**AP-B – Aminopeptidase B in Bos taurus**

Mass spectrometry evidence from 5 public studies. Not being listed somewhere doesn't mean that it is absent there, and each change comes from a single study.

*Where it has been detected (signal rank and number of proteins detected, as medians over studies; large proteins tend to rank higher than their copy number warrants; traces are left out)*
- arcuate nucleus — no. 660 of 4300 (1 study)
- kidney — no. 840 of 5200 (1 study)
- rumen epithelium — no. 750 of 3000 (1 study)
- MDBK cells — no. 830 of 3100 (1 study)
- MDBK cells (Bos taurus with Caprine alphaherpesvirus 1) — no. 860 of 3100 (1 study)
- endometrial epithelial cells — no. 940 of 1700 (1 study)